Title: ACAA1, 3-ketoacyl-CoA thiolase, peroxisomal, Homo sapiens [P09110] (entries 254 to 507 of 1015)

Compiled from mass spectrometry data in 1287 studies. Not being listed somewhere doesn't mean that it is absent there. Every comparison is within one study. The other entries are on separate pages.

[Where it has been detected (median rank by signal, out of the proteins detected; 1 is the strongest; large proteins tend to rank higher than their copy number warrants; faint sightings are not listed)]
- bone marrow mesenchymal stem cells: no. 1200 of 4000 (3 studies, 1000 to 3100)
- COR-L24 cells: no. 1700 of 8500 (1 study)
- heart left ventricle: no. 1000 of 3100 (5 studies, 610 to 1300)
- liver endothelial cells: no. 1700 of 8400 (1 study)
- OV231 cells: no. 1600 of 7200 (1 study)
- cholangiocytes: no. 1600 of 7500 (1 study)
- A549 cells (Homo sapiens with Human adenovirus C serotype 5): no. 1400 of 5600 (1 study)
- LPS141 cells: no. 1500 of 6600 (1 study)
- 786-O cells: no. 580 of 920 (2 studies, 89 to 1100)
- TT cells: no. 1700 of 8100 (1 study)
- U937 cells: no. 1400 of 5400 (6 studies, 720 to 2300)
- keratinocytes: no. 1200 of 4000 (5 studies, 380 to 1700)
- choroid plexus organoids: no. 1500 of 6300 (1 study)
- epidermis of skin equivalent: no. 1200 of 3700 (1 study)
- cardiac organoids: no. 1400 of 5200 (2 studies, 1100 to 1700)
- THP-1 macrophages: no. 1300 of 4800 (6 studies, 940 to 3000)
- colon: no. 1300 of 4400 (7 studies, 810 to 1600)
- SCC13 cells: no. 1300 of 4400 (1 study)
- neutrophils: no. 1100 of 3100 (4 studies, 810 to 1900)
- kidney endothelial cells: no. 1800 of 8500 (1 study)
- BT-20 cells: no. 1500 of 6000 (2 studies, 1500 to 1600)
- articular chondrocytes: no. 1700 of 7200 (1 study)
- urothelial tumoroids: no. 1200 of 3800 (1 study)
- esophageal epithelium: no. 980 of 2500 (1 study)
- gingival crevicular fluid (Homo sapiens with microbial community): no. 970 of 2500 (1 study)
- C-28/I2 cells: no. 1200 of 3800 (1 study)
- GSC456 glioblastoma stem cells: no. 1700 of 7000 (1 study)
- AsPC-1 cells: no. 1200 of 4000 (3 studies, 1100 to 1300)
- olfactory neuroepithelial cells: no. 1100 of 2900 (1 study)
- dentate gyrus: no. 1400 of 4900 (1 study)
- hippocampus: no. 1300 of 4200 (3 studies, 890 to 1400)
- BJ-5ta cells: no. 1600 of 6400 (1 study)
- Flp-In T-REx 293 cells: no. 1800 of 8300 (1 study)
- HFFF-TERT fibroblasts: no. 1700 of 6900 (2 studies, 1600 to 1800)
- H441 cells: no. 1800 of 7600 (3 studies, 1200 to 2800)
- RKO cells: no. 1600 of 5900 (7 studies, 1200 to 3600)
- frontal cortex: no. 1300 of 3900 (4 studies, 910 to 2200)
- KG-1 cells: no. 1600 of 6000 (1 study)
- CuFi-5 cells: no. 1200 of 3700 (1 study)
- urothelial tumor cells: no. 1200 of 3700 (1 study)
- C3A cells: no. 1200 of 3400 (1 study)
- carotid atherosclerotic plaque: no. 1400 of 4400 (1 study)
- DKFZ-BT40 cells: no. 1500 of 5600 (1 study)
- cerebellum: no. 1200 of 3500 (4 studies, 880 to 2000)
- intestine: no. 990 of 2400 (2 studies, 710 to 1300)
- cerebral cortex: no. 1500 of 5500 (5 studies, 840 to 2300)
- endothelial cells: no. 1300 of 4300 (1 study)
- HCCLM3 cells: no. 1600 of 5800 (1 study)
- internal thoracic artery endothelial cells: no. 1100 of 3000 (1 study)
- lung endothelial cells: no. 1900 of 8500 (1 study)
- SW480 and SW620 cells: no. 1300 of 3700 (1 study)
- OCI-Ly1 cells: no. 1900 of 7900 (1 study)
- dorsolateral prefrontal cortex: no. 1100 of 2800 (1 study)
- SCC61 cells: no. 1200 of 3300 (1 study)
- thoracic aorta: no. 1700 of 6800 (1 study)
- SW480 cells: no. 1700 of 6900 (7 studies, 1200 to 3300)
- myotubes: no. 1300 of 3700 (2 studies, 790 to 1800)
- MelJuSo cells: no. 1700 of 6700 (1 study)
- temporal lobe: no. 1300 of 3800 (1 study)
- type 2 skeletal muscle fibers: no. 920 of 1900 (1 study)
- myocardium: no. 1100 of 2800 (1 study)
- aortic endothelial cells: no. 1700 of 6100 (2 studies, 1500 to 1800)
- pancreas: no. 1400 of 4500 (5 studies, 1200 to 2000)
- left ventricle myocardium: no. 1100 of 2700 (2 studies, 490 to 1700)
- U1 cells (Homo sapiens with Human immunodeficiency virus 1): no. 1700 of 6400 (1 study)
- brainstem: no. 1300 of 4000 (1 study)
- HFFF-TERT fibroblasts (Homo sapiens with Vaccinia virus): no. 1800 of 6900 (2 studies, 1700 to 1800)
- pancreatic ductal adenocarcinoma xenograft (Homo sapiens with Mus musculus): no. 1100 of 2800 (1 study)
- RPE1 cells: no. 1300 of 3800 (4 studies, 1200 to 1900)
- U251 cells: no. 1400 of 4500 (2 studies)
- lymphoblastoid cells: no. 1300 of 3600 (2 studies, 1100 to 1500)
- A549 cells (Homo sapiens with Severe acute respiratory syndrome coronavirus 2): no. 1400 of 4100 (4 studies, 1100 to 3400)
- substantia nigra: no. 1500 of 5000 (2 studies, 770 to 2300)
- bile: no. 970 of 2000 (2 studies, 760 to 1200)
- MDA-MB-468 cells: no. 1800 of 6700 (3 studies, 1600 to 1800)
- hTERT RPE-1 cells: no. 1900 of 7800 (2 studies, 1900 to 2000)
- Hs 578T cells: no. 1600 of 5600 (2 studies, 1400 to 1900)
- BT12 cells: no. 1100 of 2400 (1 study)
- SNU-387 cells: no. 1700 of 6300 (2 studies, 1700 to 1800)
- A431 cells: no. 1700 of 6200 (4 studies, 1300 to 3700)
- temporal artery: no. 1400 of 4200 (1 study)
- limbal epithelial stem cells: no. 1400 of 4100 (1 study)
- colorectal tumor: no. 1400 of 4000 (5 studies, 1000 to 1700)
- myoblasts: no. 1300 of 3400 (1 study)
- prostate cancer cells: no. 1900 of 7100 (3 studies, 260 to 4000)
- ABC-1 cells: no. 1300 of 3300 (1 study)
- patient-derived glioblastoma cells: no. 1400 of 4100 (1 study)
- sonicate fluid: no. 1200 of 2700 (1 study)
- iris: no. 1200 of 2800 (1 study)
- thyroid gland: no. 1400 of 4100 (2 studies, 910 to 1900)
- monocyte-derived dendritic cells: no. 1000 of 2100 (1 study)
- decidua: no. 970 of 1900 (1 study)
- HFF-1 cells: no. 1500 of 4700 (4 studies, 1100 to 1700)
- vertebra: no. 1700 of 5700 (1 study)
- endometrium: no. 1400 of 4000 (1 study)
- head and neck squamous cell carcinoma tumor: no. 2200 of 9200 (1 study)
- stratum corneum: no. 1300 of 3500 (1 study)
- urinary bladder: no. 1300 of 3100 (2 studies, 1000 to 1500)
- epidermis: no. 980 of 1900 (1 study)
- D283 Med cells: no. 2200 of 9600 (1 study)
- brain endothelial cells: no. 2100 of 8500 (1 study)
- iPSC-derived neurons: no. 1900 of 6800 (6 studies, 860 to 2500)
- NCH82 cells: no. 1200 of 2600 (1 study)
- MOLT-16 cells: no. 1300 of 3400 (1 study)
- HMC3 cells: no. 2100 of 8100 (2 studies, 1600 to 2500)
- KM12 cells: no. 1700 of 5500 (2 studies, 1400 to 2000)
- THP-1 cells (Homo sapiens with Semliki Forest virus): no. 1600 of 4900 (1 study)
- SK-MEL-239 cells: no. 1600 of 4700 (1 study)
- ALL-SIL cells: no. 1300 of 3300 (1 study)
- myoblasts (Homo sapiens with Zika virus): no. 1300 of 3300 (1 study)
- MDA-MB-415 cells: no. 1500 of 4000 (1 study)
- JSQ-3 cells: no. 1300 of 3300 (1 study)
- hippocampal graft (Homo sapiens with Mus musculus): no. 2000 of 7600 (1 study)
- diffuse intrinsic pontine glioma cells: no. 1300 of 3300 (1 study)
- A375R cells: no. 1700 of 5600 (1 study)
- VCaP cells: no. 1800 of 6300 (2 studies, 1700 to 2000)
- peripheral blood leukocytes: no. 1500 of 4100 (1 study)
- skin: no. 1400 of 3400 (9 studies, middle half 1200 to 2000)
- skin-derived mast cells: no. 1500 of 4100 (1 study)
- SK-MEL-2 cells: no. 1900 of 6600 (1 study)
- thyroid: no. 1000 of 1900 (3 studies, 850 to 1100)
- pancreatic ductal adenocarcinoma cells: no. 880 of 1400 (1 study)
- HL-60 cells: no. 1800 of 5700 (3 studies, 1100 to 2100)
- SW620 cells: no. 1900 of 6500 (5 studies, 780 to 2900)
- type 1 skeletal muscle fibers: no. 1000 of 1900 (1 study)
- HSMM-C3 cells: no. 1500 of 4100 (1 study)
- low-density neutrophils: no. 1300 of 3200 (1 study)
- SQ20B cells: no. 1300 of 3200 (1 study)
- cultured cancer cells: no. 2100 of 8300 (1 study)
- Jurkat cells: no. 1800 of 5900 (18 studies, middle half 1400 to 2200)
- OPM-2 cells: no. 2100 of 8100 (1 study)
- pancreatic tumor: no. 1700 of 5100 (4 studies, 1400 to 1900)
- glomeruli: no. 1500 of 4000 (2 studies, 1100 to 1900)
- melanoma: no. 2000 of 7300 (3 studies, 1900 to 2600)
- RH36 cells: no. 1500 of 4300 (1 study)
- MV4-11 cells: no. 1900 of 6300 (6 studies, 1300 to 2900)
- MCF10A cells: no. 1400 of 3400 (9 studies, middle half 1300 to 2000)
- cerebral organoids: no. 1900 of 6100 (7 studies, 1000 to 3100)
- lung adenocarcinoma cells: no. 2000 of 7100 (2 studies, 1400 to 2700)
- bone marrow mesenchymal progenitor cells: no. 1400 of 3500 (1 study)
- HUVEC: no. 1900 of 6300 (6 studies, 540 to 2100)
- iPSC-derived cardiac cells: no. 2000 of 6800 (1 study)
- blood platelets: no. 1200 of 2600 (2 studies, 1100 to 1300)
- NCI-H1975 cells: no. 1800 of 5500 (2 studies, 1100 to 2400)
- visceral adipose tissue: no. 1100 of 2300 (1 study)
- 1411H cells: no. 1100 of 2100 (1 study)
- coronary artery endothelial cells: no. 1500 of 3900 (4 studies, 930 to 2000)
- H292 cells: no. 980 of 1700 (1 study)
- SUM159PT cells: no. 1800 of 5500 (5 studies, 860 to 3200)
- pancreatic stroma: no. 1800 of 5300 (1 study)
- MD55A3 cells: no. 2100 of 7700 (1 study)
- Kasumi-1 cells: no. 1600 of 4500 (3 studies, 1500 to 1900)
- podocytes: no. 1300 of 2700 (2 studies, 1200 to 1300)
- hTERT-BJ-5ta fibroblasts: no. 1200 of 2300 (1 study)
- H4 cells: no. 1700 of 5100 (1 study)
- Ishikawa cells: no. 1800 of 5400 (2 studies, 1000 to 2500)
- H1975 cells: no. 1300 of 3000 (1 study)
- EGI-1 cells: no. 1900 of 5800 (1 study)
- PLB-985 cells: no. 1900 of 5900 (1 study)
- N/TERT keratinocytes: no. 1700 of 4700 (1 study)
- bone marrow stromal stem cells: no. 1500 of 3700 (1 study)
- right atrial appendage: no. 1500 of 3900 (1 study)
- skeletal muscle: no. 1300 of 2800 (10 studies, middle half 1200 to 1500)
- CCRF-CEM cells: no. 1500 of 3600 (1 study)
- cytotrophoblast progenitor cells: no. 1300 of 2900 (1 study)
- RS4;11 cells: no. 1900 of 5800 (1 study)
- A549 cells (Homo sapiens with Simian adenovirus Y25 with Severe acute respiratory syndrome coronavirus 2): no. 2000 of 6400 (1 study)
- PL-21 cells: no. 1900 of 5700 (1 study)
- OECM-1 cells: no. 2000 of 6700 (1 study)
- Mono-Mac-6 cells: no. 1900 of 6000 (1 study)
- HEK293 Flp-In cells: no. 2300 of 8400 (1 study)
- lung alveoli: no. 1000 of 1700 (1 study)
- HCT116 cells: no. 1900 of 5600 (30 studies, middle half 1600 to 2400)
- A549 cells (Homo sapiens with Influenza A virus): no. 2100 of 7100 (4 studies, 1300 to 2800)
- cortical organoids: no. 1700 of 4900 (4 studies, 1600 to 2500)
- trophectoderm stem cells: no. 1400 of 3000 (1 study)
- A549 cells: no. 2000 of 6300 (27 studies, middle half 1400 to 2400)
- CD34+ bone marrow cells: no. 1600 of 4100 (1 study)
- HFFF-TERT fibroblasts (Homo sapiens with Human betaherpesvirus 5): no. 2100 of 7000 (2 studies, 1500 to 2700)
- stem cell-derived cardiomyocyte aggregates: no. 1600 of 4000 (1 study)
- iPSC-derived neural cells: no. 2300 of 8300 (1 study)
- cartilage chondrocytes: no. 1400 of 3100 (1 study)
- LM3 cells: no. 1800 of 5300 (1 study)
- embryonic stem cells: no. 2100 of 7100 (6 studies, 1400 to 5700)
- TEX cells: no. 2100 of 6800 (1 study)
- RD cells: no. 2200 of 7700 (2 studies, 2100 to 2400)
- WI-38 cells: no. 1300 of 2500 (1 study)
- mammary xenograft tumor (Homo sapiens with Mus musculus): no. 2300 of 8100 (1 study)
- lymph node: no. 1100 of 2000 (1 study)
- HFFF-TERT fibroblasts (Homo sapiens with human cytomegalovirus): no. 1900 of 5800 (1 study)
- T47D cells: no. 1700 of 4300 (8 studies, middle half 1200 to 2300)
- placenta: no. 1200 of 2100 (2 studies, 1000 to 1300)
- A549-hACE2 cells: no. 2100 of 6700 (1 study)
- Hs 766T cells: no. 1300 of 2700 (1 study)
- dermal microvascular endothelial cells: no. 2100 of 6700 (2 studies, 1800 to 2400)
- LX-2 cells: no. 2200 of 7300 (2 studies, 1600 to 2900)
- liver sinusoidal endothelial cells: no. 2100 of 6800 (1 study)
- A549 cells (Homo sapiens with Influenza B virus): no. 1900 of 5300 (1 study)
- breast cell lines: no. 1300 of 2300 (1 study)
- MOLT-4 cells: no. 1900 of 5600 (2 studies, 1900 to 2000)
- EOL-1 cells: no. 2000 of 5900 (1 study)
- pancreatic tumor epithelium: no. 1500 of 3200 (1 study)
- 293T cells (Homo sapiens with Severe acute respiratory syndrome coronavirus 2): no. 2300 of 7600 (1 study)
- HCC827 cells: no. 1800 of 4500 (2 studies, 660 to 2900)
- Huh7 xenograft tumor (Homo sapiens with Mus musculus): no. 1700 of 4400 (1 study)
- induced neurons: no. 2300 of 7600 (3 studies, 1200 to 2400)
- white matter: no. 1600 of 3600 (3 studies, 1500 to 1700)
- colon cancer cells: no. 2100 of 6100 (1 study)
- 1BR3-hTERT cells: no. 2300 of 7400 (1 study)
- Ewing sarcoma xenograft tumors (Homo sapiens with Mus musculus): no. 2000 of 5600 (1 study)
- SCC-25 cells: no. 1500 of 3300 (1 study)
- OCI-AML5 cells: no. 2000 of 5900 (1 study)
- patient-derived tumoroids: no. 2200 of 6600 (1 study)
- HK-2 cells: no. 1800 of 4600 (2 studies, 1400 to 2200)
- tumor: no. 2100 of 6200 (1 study)
- HBEC3-KT cells: no. 1800 of 4600 (1 study)
- A549-hACE2 cells (Homo sapiens with Severe acute respiratory syndrome coronavirus 2): no. 2200 of 6700 (1 study)
- THP-1 cells: no. 1900 of 4800 (17 studies, middle half 1400 to 2200)
- Ramos cells: no. 1800 of 4500 (5 studies, 1600 to 3700)
- U2OS cells: no. 2000 of 5400 (17 studies, middle half 1500 to 2900)
- SEM cells: no. 2400 of 8100 (1 study)
- triple-negative breast cancer cells: no. 1300 of 2300 (1 study)
- osteoblasts: no. 2300 of 7100 (1 study)
- meningioma: no. 1300 of 2100 (1 study)
- HFF cells infected with parasites (Toxoplasma gondii with Homo sapiens): no. 1700 of 4000 (1 study)
- MUTZ-3 cells: no. 1800 of 4200 (1 study)
- skull: no. 1800 of 4200 (2 studies, 1700 to 1900)
- skeletal muscle fibers: no. 1300 of 2300 (2 studies, 1200 to 1400)
- bone marrow stromal cells: no. 1400 of 2800 (2 studies, 1100 to 1800)
- kidney organoids: no. 1800 of 4200 (1 study)
- T-REx-293 cells: no. 2300 of 7100 (2 studies)
- HAP1 cells: no. 2300 of 7000 (12 studies, middle half 1900 to 2700)
- NCI-H2030 cells: no. 2100 of 5600 (2 studies, 1900 to 2200)
- SIG-M5 cells: no. 2100 of 5800 (1 study)
- PC-3 and PC-3M cells: no. 1400 of 2600 (1 study)
- fibroblasts (Homo sapiens with human cytomegalovirus): no. 2200 of 6600 (1 study)
- left atrial appendage: no. 1300 of 2200 (1 study)
- A549-ACE2 cells (Homo sapiens with Severe acute respiratory syndrome-related coronavirus): no. 2100 of 5700 (1 study)
- ARPE-19 cells: no. 2200 of 6600 (2 studies, 1800 to 2600)
- amnion: no. 1300 of 2100 (1 study)
- SK-N-SH cells: no. 1600 of 3300 (1 study)
- tumor pericytes: no. 2100 of 5600 (1 study)
- KGN cells: no. 1800 of 4100 (3 studies, 1400 to 1900)
- foreskin fibroblasts: no. 1500 of 3000 (3 studies, 1200 to 2000)
- pelvis: no. 2000 of 5400 (1 study)
- CD8+ T cells: no. 1500 of 2900 (1 study)
- Expi293F cells: no. 1600 of 3400 (1 study)
- CD4+ CAR-T cells: no. 2000 of 5100 (1 study)
- MOLM-13 cells: no. 2100 of 5800 (3 studies, 2100 to 2200)
- 3D bone model: no. 1600 of 3300 (1 study)
- fibroblasts: no. 2300 of 6800 (5 studies, 1400 to 3400)
- dermal lymphatic endothelial cells: no. 1900 of 4600 (1 study)
- trophectoderm-like cells: no. 2600 of 8600 (1 study)
- HaCaT cells: no. 2300 of 6600 (5 studies, 1000 to 2900)